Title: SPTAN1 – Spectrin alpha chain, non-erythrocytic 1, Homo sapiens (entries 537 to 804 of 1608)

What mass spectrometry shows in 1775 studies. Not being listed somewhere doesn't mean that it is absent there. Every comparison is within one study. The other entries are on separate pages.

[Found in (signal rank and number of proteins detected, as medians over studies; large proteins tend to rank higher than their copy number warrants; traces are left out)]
• NLF cells: rank 250 of 3600 (1 study)
• fibroblastic foci: rank 190 of 2000 (2 studies, 80 to 300)
• H1792 cells: rank 230 of 2900 (1 study)
• MDA-MB-436 cells: rank 170 of 1600 (1 study)
• 3D bone model: rank 250 of 3300 (1 study)
• MCF7 cells: rank 280 of 4200 (35 studies, middle half 98 to 690)
• CD8+ CAR-T cells: rank 350 of 6400 (1 study)
• iPSC-derived endothelial cells: rank 360 of 6700 (1 study)
• induced hepatocytes: rank 340 of 5900 (1 study)
• hepatocyte-like cells: rank 260 of 3300 (1 study)
• cerebral arteries: rank 93 of 430 (1 study)
• U-87 MG cells: rank 320 of 5200 (4 studies, 110 to 630)
• aortic endothelial cells: rank 360 of 6100 (2 studies, 35 to 690)
• cultured adipocytes: rank 360 of 6000 (1 study)
• T-REx-293 cells: rank 390 of 7100 (2 studies, 120 to 660)
• endothelial colony forming cells: rank 430 of 8300 (1 study)
• SW48 cells: rank 270 of 3400 (1 study)
• bile duct: rank 250 of 2800 (2 studies, 230 to 270)
• RPMI-8226 cells: rank 330 of 4900 (3 studies, 44 to 870)
• naive B cells: rank 270 of 3300 (2 studies, 76 to 460)
• SK-N-BE(2) cells: rank 380 of 6600 (2 studies, 43 to 720)
• hCMEC/D3 cells: rank 350 of 5500 (2 studies, 250 to 460)
• NB4 cells: rank 340 of 4900 (2 studies, 250 to 420)
• MM.1S cells: rank 360 of 5600 (8 studies, middle half 190 to 430)
• right atrial appendage: rank 300 of 3900 (1 study)
• LN-229 cells: rank 210 of 2000 (2 studies, 180 to 250)
• medial ganglionic eminence: rank 130 of 760 (1 study)
• NT2 cells: rank 380 of 6100 (2 studies, 130 to 620)
• LS174T cells: rank 380 of 6000 (1 study)
• CaOV3 cells: rank 350 of 5000 (1 study)
• Huh7 cells (Homo sapiens with Zika virus): rank 210 of 1800 (1 study)
• lung airway cells: rank 190 of 1500 (1 study)
• iPSC-derived astrocytes: rank 400 of 6800 (4 studies, 17 to 570)
• OVCAR-8 cells: rank 380 of 6000 (3 studies, 39 to 590)
• AGS cells: rank 360 of 5300 (3 studies, 240 to 500)
• thyroid gland: rank 310 of 4000 (3 studies, 37 to 500)
• neural stem cell spheroids: rank 260 of 2600 (1 study)
• lung endothelial cells: rank 460 of 8500 (1 study)
• BT-474 cells: rank 390 of 5800 (4 studies, 22 to 840)
• HCC38 cells: rank 160 of 960 (1 study)
• skin: rank 220 of 1900 (16 studies, middle half 50 to 300)
• SK-MEL-239 cells: rank 350 of 4700 (1 study)
• Hs 766T cells: rank 250 of 2400 (2 studies, 230 to 270)
• PC-3 and PC-3M cells: rank 260 of 2600 (1 study)
• CHLA-266 cells: rank 270 of 2700 (1 study)
• HAP1 cells: rank 440 of 7000 (12 studies, middle half 25 to 640)
• pancreatic ductal adenocarcinoma cells: rank 200 of 1400 (1 study)
• 3D intestinal model: rank 170 of 1100 (1 study)
• kidney endothelial cells: rank 480 of 8500 (1 study)
• QH cells: rank 310 of 3500 (1 study)
• BT40 cells: rank 360 of 4600 (1 study)
• MCF10A cells: rank 310 of 3400 (11 studies, middle half 160 to 470)
• neural stem cells: rank 490 of 8400 (2 studies, 410 to 570)
• oral squamous cell carcinoma: rank 360 of 4600 (1 study)
• kidney cortex: rank 320 of 3600 (2 studies, 13 to 630)
• upper respiratory tract swabs (Homo sapiens with Severe acute respiratory syndrome coronavirus 2): rank 190 of 1200 (1 study)
• Flp-In T-REx 293 cells: rank 490 of 8300 (1 study)
• aortic valve: rank 330 of 3800 (1 study)
• chronic lymphocytic leukemia cells: rank 330 of 3800 (3 studies, 91 to 570)
• DU145 cells: rank 430 of 6200 (2 studies, 390 to 460)
• H9 embryonic stem cells: rank 360 of 4600 (1 study)
• HMC3 cells: rank 490 of 8100 (2 studies, 440 to 530)
• inner limiting membrane: rank 140 of 670 (1 study)
• coronary artery endothelial cells: rank 340 of 3900 (4 studies, 9 to 620)
• iPSC-derived cortical neurons: rank 400 of 5500 (2 studies, 8 to 800)
• HEK293T cells (Homo sapiens with Human immunodeficiency virus 1): rank 160 of 800 (1 study)
• HEK293T cells: rank 380 of 4700 (50 studies, middle half 110 to 890)
• liver endothelial cells: rank 510 of 8400 (1 study)
• Huh7 cells (Homo sapiens with Dengue virus): rank 240 of 1800 (1 study)
• HCC827 cells: rank 370 of 4500 (2 studies, 130 to 620)
• Ramos cells: rank 380 of 4500 (5 studies, 82 to 1400)
• urinary bladder: rank 380 of 4600 (1 study)
• articular cartilage: rank 350 of 3800 (2 studies, 200 to 500)
• myocardium: rank 300 of 2800 (1 study)
• KM12SM cells: rank 460 of 6700 (1 study)
• H4 cells: rank 410 of 5100 (1 study)
• liver metastasis: rank 480 of 7000 (1 study)
• leukocytes: rank 170 of 880 (1 study)
• T cells: rank 350 of 3700 (7 studies, 150 to 870)
• OVCAR-3 cells: rank 490 of 7300 (3 studies, 250 to 650)
• OV81.2 cells: rank 490 of 7200 (1 study)
• MIA PaCa-2 cells: rank 410 of 5100 (13 studies, middle half 200 to 1000)
• HEK293T cells (Homo sapiens with Human immunodeficiency virus 2): rank 160 of 820 (1 study)
• proximal colon: rank 230 of 1600 (1 study)
• OMM2.5 cells: rank 340 of 3400 (1 study)
• skull bone marrow: rank 380 of 4300 (1 study)
• neurons: rank 440 of 5800 (1 study)
• mature scar: rank 220 of 1400 (1 study)
• cardiac endothelial cells: rank 540 of 8400 (1 study)
• KM12C cells: rank 480 of 6800 (1 study)
• anus: rank 300 of 2600 (1 study)
• HD-MB03 cells: rank 390 of 4300 (2 studies, 250 to 520)
• heart: rank 290 of 2400 (6 studies, 30 to 400)
• AC16 cells: rank 470 of 6500 (2 studies, 380 to 570)
• myotubes: rank 300 of 2500 (3 studies, 200 to 390)
• Huh7 cells (Homo sapiens with Poliovirus): rank 250 of 1800 (1 study)
• blood outgrowth endothelial cells: rank 540 of 8300 (1 study)
• terminal ileum: rank 230 of 1500 (1 study)
• prostate: rank 300 of 2500 (4 studies, 63 to 480)
• lateral ganglionic eminence: rank 160 of 770 (1 study)
• trophoblast stem cells: rank 430 of 5200 (2 studies, 9 to 850)
• adipose-derived stem cells: rank 330 of 3100 (1 study)
• HEK293 cells: rank 450 of 5700 (50 studies, middle half 210 to 790)
• HL-60 cells: rank 370 of 3800 (5 studies, 61 to 1500)
• BJ fibroblasts: rank 300 of 2500 (1 study)
• cortical plate: rank 310 of 2600 (1 study)
• umbilical vein endothelial cells: rank 390 of 4100 (6 studies, 85 to 960)
• skull: rank 390 of 4200 (2 studies, 370 to 420)
• SNU-387 cells: rank 480 of 6300 (2 studies, 430 to 540)
• brain organoids (Homo sapiens with Oropouche virus): rank 440 of 5200 (1 study)
• vertebra: rank 460 of 5700 (1 study)
• ML-2 cells: rank 470 of 5800 (1 study)
• T24 cells: rank 410 of 4400 (4 studies, 13 to 940)
• RCC4 cells: rank 490 of 6300 (1 study)
• distal colon: rank 250 of 1600 (1 study)
• HK-2 cells: rank 420 of 4600 (2 studies, 190 to 650)
• HFF-1 cells: rank 430 of 4700 (4 studies, 72 to 1200)
• cardiac fibroblasts: rank 360 of 3200 (2 studies, 67 to 650)
• BT-20 cells: rank 490 of 6000 (2 studies, 17 to 960)
• pelvis: rank 470 of 5400 (1 study)
• glioma stem cells: rank 470 of 5300 (2 studies, 310 to 630)
• brain endothelial cells: rank 590 of 8500 (1 study)
• epithelial cells: rank 340 of 2900 (1 study)
• EBC-1 cells: rank 450 of 5000 (2 studies, 39 to 870)
• LPS141 cells: rank 530 of 6600 (1 study)
• NCI-H2030 cells: rank 490 of 5600 (2 studies, 290 to 680)
• EGI-1 cells: rank 490 of 5800 (1 study)
• Panc-1 cells: rank 480 of 5300 (9 studies, middle half 180 to 630)
• Huh7 xenograft tumor (Homo sapiens with Mus musculus): rank 440 of 4400 (1 study)
• epidermal keratinocytes: rank 360 of 2900 (3 studies, 190 to 380)
• iPSC-derived dopaminergic neurons: rank 620 of 8800 (1 study)
• HFF-1 cells (Homo sapiens with Monkeypox virus): rank 370 of 3000 (1 study)
• gastric tumor tissue: rank 260 of 1500 (1 study)
• MFM223 and MDA-MB-231 cells: rank 560 of 6900 (1 study)
• Merkel cell carcinoma xenograft tumor (Homo sapiens with Mus musculus): rank 690 of 11000 (1 study)
• left ventricle myocardium: rank 350 of 2700 (3 studies, 230 to 500)
• OPM-2 cells: rank 610 of 8100 (1 study)
• differentiated neurons: rank 380 of 3200 (1 study)
• H292 cells: rank 280 of 1700 (1 study)
• SK-BR-3 cells: rank 510 of 5600 (3 studies, 23 to 540)
• limbal epithelial stem cells: rank 440 of 4100 (1 study)
• endometrial organoids: rank 220 of 1100 (1 study)
• OCI-AML2 cells: rank 540 of 6100 (1 study)
• trophectoderm-like cells: rank 640 of 8600 (1 study)
• carotid atherosclerotic plaque: rank 380 of 3000 (2 studies, 21 to 740)
• IMR-32 cells: rank 390 of 3200 (1 study)
• NCH82 cells: rank 350 of 2600 (1 study)
• CD8+ T cells: rank 340 of 2400 (4 studies, 76 to 1500)
• white blood cells: rank 320 of 2100 (2 studies)
• double-positive cells: rank 530 of 5800 (1 study)
• HT-29 cells: rank 590 of 7100 (6 studies, 25 to 2500)
• NCI-H23 cells: rank 520 of 5400 (2 studies, 420 to 610)
• pancreatic stellate cells: rank 360 of 2600 (2 studies, 41 to 680)
• anterior lens capsule: rank 520 of 5500 (1 study)
• HGEK-16 gingival keratinocytes (Homo sapiens with Aggregatibacter actinomycetemcomitans): rank 410 of 3300 (1 study)
• tonsil: rank 430 of 3600 (2 studies, 340 to 510)
• bile: rank 320 of 2000 (2 studies, 280 to 360)
• prostate cancer organoids: rank 600 of 7100 (1 study)
• SeAx cells: rank 420 of 3500 (1 study)
• frontal lobe: rank 390 of 3000 (1 study)
• carotid artery: rank 330 of 2200 (1 study)
• B cells: rank 390 of 2900 (3 studies, 12 to 1300)
• melanoma tumor: rank 380 of 2700 (1 study)
• differentiated SH-SY5Y cells: rank 260 of 1300 (1 study)
• gingival fibroblasts (Homo sapiens with Human alphaherpesvirus 1): rank 520 of 5200 (1 study)
• mobilized peripheral blood CD34+ cells: rank 660 of 8300 (1 study)
• SNU-475 cells: rank 230 of 1000 (1 study)
• Flp-In 293 cells: rank 650 of 7700 (1 study)
• LX-2 cells: rank 640 of 7300 (2 studies, 460 to 810)
• HGEK-16 gingival keratinocytes (Homo sapiens with Aggregatibacter aphrophilus with Aggregatibacter actinomycetemcomitans): rank 430 of 3300 (1 study)
• esophageal epithelium: rank 380 of 2500 (1 study)
• LGG275 astrocytoma cells: rank 550 of 5300 (1 study)
• skin tumor: rank 610 of 6500 (1 study)
• teratoma: rank 440 of 3400 (1 study)
• iPSC-derived neural stem cells (Homo sapiens with Dengue virus): rank 290 of 1500 (1 study)
• iPSC-derived neural stem cells (Homo sapiens with Zika virus): rank 290 of 1500 (1 study)
• iPSC-derived neural stem cells: rank 300 of 1500 (1 study)
• peritoneum: rank 140 of 320 (1 study)
• SCaBER cells: rank 560 of 5400 (1 study)
• bone marrow mesenchymal progenitor cells: rank 460 of 3500 (1 study)
• thyroid: rank 340 of 1900 (3 studies, 59 to 370)
• HGEK-16 gingival keratinocytes (Homo sapiens with Aggregatibacter aphrophilus): rank 450 of 3300 (1 study)
• KURAMOCHI cells: rank 550 of 5100 (1 study)
• H441 cells: rank 680 of 7600 (3 studies, 350 to 860)
• gingiva: rank 300 of 1400 (1 study)
• HGEK-16 gingival keratinocytes: rank 440 of 3100 (1 study)
• H226 cells: rank 440 of 3100 (1 study)
• skeletal muscle organoids: rank 240 of 920 (1 study)
• DAOY cells: rank 610 of 5900 (2 studies, 240 to 980)
• T47D cells: rank 520 of 4300 (8 studies, middle half 39 to 940)
• neural progenitor cells: rank 610 of 5700 (5 studies, 120 to 770)
• telencephalic organoids: rank 620 of 5900 (1 study)
• SK-MEL-2 cells: rank 650 of 6600 (1 study)
• PEO1 cells: rank 640 of 6300 (1 study)
• maternal-fetal contact region: rank 280 of 1200 (1 study)
• prostate cancer cells: rank 540 of 4500 (4 studies, 79 to 1500)
• intrahepatic cholangiocarcinoma cell lines: rank 420 of 2700 (1 study)
• HSC-6 cells: rank 460 of 3200 (1 study)
• JHOC-5 cells: rank 670 of 6900 (2 studies, 410 to 940)
• MelJuSo cells: rank 580 of 5000 (2 studies, 91 to 1100)
• seminal vesicle: rank 350 of 1800 (1 study)
• right ventricle myocardium: rank 420 of 2600 (1 study)
• SU-DIPGXIII cells: rank 420 of 2600 (1 study)
• skin organoid epidermis: rank 700 of 7100 (1 study)
• ocular surface: rank 330 of 1600 (1 study)
• keratinocytes: rank 530 of 4100 (6 studies, 44 to 1200)
• gastric tumor tissue immune cells: rank 340 of 1600 (1 study)
• iPSC-derived skeletal muscle cells: rank 290 of 1200 (1 study)
• SEM cells: rank 760 of 8100 (1 study)
• endometrium: rank 530 of 4000 (1 study)
• pelvis bone marrow: rank 630 of 5500 (1 study)
• MO3.13 cells: rank 380 of 2000 (3 studies, 110 to 440)
• HEL92.1.7 cells: rank 650 of 5800 (1 study)
• BEAS-2B cells: rank 430 of 2500 (3 studies, 200 to 910)
• olfactory mucosa: rank 500 of 3300 (1 study)
• primary hepatocytes: rank 620 of 4900 (3 studies, 530 to 730)
• platelets: rank 510 of 3300 (6 studies, 360 to 1300)
• colon cancer cells: rank 690 of 6100 (1 study)
• jejunal enteroids: rank 730 of 6700 (1 study)
• lymph node: rank 400 of 2000 (1 study)
• H1944 cells: rank 460 of 2700 (1 study)
• intestine: rank 440 of 2400 (2 studies, 350 to 530)
• skeletal muscle fibers: rank 420 of 2200 (7 studies, 180 to 870)
• cytotrophoblast progenitor cells: rank 490 of 2900 (1 study)
• SK-HEP-1 cells: rank 550 of 3600 (1 study)
• neuroepithelial stem cells: rank 520 of 3200 (1 study)
• H1299 cells: rank 780 of 7300 (3 studies, 780 to 800)
• A431 cells: rank 720 of 6200 (4 studies, 490 to 1100)
• AML blasts: rank 700 of 5800 (2 studies, 240 to 1200)
• outer annulus fibrosus: rank 360 of 1500 (1 study)
• PANC-1 and stellate cell co-culture: rank 430 of 2200 (1 study)
• femoral artery: rank 560 of 3600 (1 study)
• LP-1 cells: rank 840 of 8100 (1 study)
• CuFi-5 cells: rank 560 of 3700 (1 study)
• wound fluid: rank 260 of 750 (1 study)
• SIG-M5 cells: rank 720 of 5800 (1 study)
• thrombus: rank 390 of 1800 (2 studies, 340 to 450)
• BE(2)-C cells: rank 700 of 5400 (2 studies, 550 to 840)
• umbilical artery: rank 210 of 500 (1 study)
• THP-1 cells (Homo sapiens with Mycobacterium marinum): rank 530 of 3100 (1 study)
• lung adenocarcinoma: rank 670 of 4800 (2 studies, 630 to 720)
• 143B cells: rank 660 of 4500 (1 study)
• cardiac microtissue: rank 560 of 3300 (1 study)
• endometrial stromal cells: rank 350 of 1300 (1 study)
• IMR-90 cells: rank 850 of 7500 (1 study)
• LUHMES cells: rank 680 of 4700 (2 studies, 200 to 1200)
• SUP-T1 cells: rank 520 of 2700 (2 studies, 180 to 860)
• mural thrombus: rank 420 of 1700 (1 study)
• CHP-212 cells: rank 440 of 1900 (1 study)
• vertebra bone marrow: rank 750 of 5400 (1 study)
• HEK293 Flp-In cells: rank 940 of 8400 (1 study)
• soleus muscle: rank 700 of 4700 (2 studies, 540 to 860)
• pluripotent stem cells: rank 780 of 5600 (1 study)
• appendix: rank 470 of 2000 (1 study)
• BLM cells: rank 910 of 7700 (1 study)
• skin dermal-epidermal junction: rank 320 of 920 (1 study)
• SK-MEL-147 cells: rank 930 of 8000 (1 study)
• iPSC-derived cardiomyocyte differentiation culture: rank 690 of 4400 (1 study)
• lymph: rank 170 of 250 (1 study)
• HMEC-1 cells: rank 610 of 3300 (1 study)
• iPSC-derived midbrain progenitor cells: rank 860 of 6700 (1 study)
• CD4+ CAR-T cells: rank 760 of 5100 (1 study)
• A2780 cells: rank 830 of 6100 (4 studies, 200 to 1400)
• NIH:OVCAR-3 cells: rank 760 of 4900 (1 study)
• gastric tumor stroma: rank 420 of 1500 (1 study)
• monocyte-derived macrophages: rank 710 of 4300 (7 studies, 29 to 3200)
• HT-1080 cells: rank 770 of 5000 (5 studies, 65 to 930)
• rectal cancer: rank 690 of 4000 (1 study)